**Hspb3 (Heat shock protein beta-3) in Rattus norvegicus**

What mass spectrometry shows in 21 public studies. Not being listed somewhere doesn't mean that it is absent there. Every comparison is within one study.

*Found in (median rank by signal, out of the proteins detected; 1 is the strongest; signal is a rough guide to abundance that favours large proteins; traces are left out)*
- right atrium — no. 810 of 5700 (1 study)
- left atrium — no. 920 of 5600 (1 study)
- heart left ventricle — no. 830 of 3300 (3 studies, 800 to 1900)
- heart — no. 1100 of 4200 (9 studies, middle half 1000 to 1500)
- right ventricle — no. 1100 of 3200 (2 studies, 690 to 1400)
- left ventricle — no. 1400 of 5400 (1 study)
- skeletal muscle — no. 920 of 1700 (1 study)
- heart ventricle — no. 1000 of 2100 (1 study)
- cardiomyocytes — no. 1400 of 4000 (3 studies, 930 to 1500)
- atrial cardiomyocytes — no. 1600 of 4400 (1 study)
- primitive heart tube — no. 3200 of 7100 (1 study)

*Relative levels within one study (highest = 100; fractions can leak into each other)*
- right atrium 100, left atrium 99, right ventricle 51, left ventricle 49

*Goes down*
- Tbx18 transduction vs GFP transduction [neonatal rat ventricular myocytes in culture]: 2.4-fold (n=5)

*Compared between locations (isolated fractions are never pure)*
- cardiac fibroblasts vs cardiomyocytes [Rattus norvegicus]: 9.2-fold lower (n=3)
- left atrium vs left ventricle [heart tissue of rats]: 1.8-fold higher (n=3)
- right atrium vs right ventricle [heart tissue of rats]: 2-fold higher (n=3)